## Lipid/polyisoprenoid-binding YceI-like domain-containing protein (Fjoh_1780), Flavobacterium johnsoniae

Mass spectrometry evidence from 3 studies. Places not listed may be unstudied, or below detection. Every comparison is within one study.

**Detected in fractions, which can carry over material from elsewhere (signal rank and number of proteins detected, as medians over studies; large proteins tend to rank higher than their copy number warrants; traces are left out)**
• cultured cells, culture medium	no. 11 of 1200 (1 study)
• cultured cells, soluble fraction	no. 18 of 2400 (1 study)
• cultured cells, outer membrane	no. 53 of 1800 (1 study)
• cultured cells, membranes	no. 170 of 1700 (2 studies, 45 to 290)